**Caenorhabditis elegans sod-5 (Superoxide dismutase) [Q27538]**

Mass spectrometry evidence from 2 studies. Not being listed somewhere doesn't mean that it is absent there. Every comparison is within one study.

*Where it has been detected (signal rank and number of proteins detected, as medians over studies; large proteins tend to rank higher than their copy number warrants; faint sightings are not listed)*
• dauer larva: rank 1300 of 3100 (1 study)

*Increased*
• daf-2(e1370) vs wild type, both at day 15 of adulthood, in whole adult C. elegans worms: quantified only in daf-2 day 15 (n=4)

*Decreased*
• L3 larvae (exiting dauer) vs dauer larvae, in whole daf-2(e1370) mutant Caenorhabditis elegans larvae: quantified only in dauer (n=3)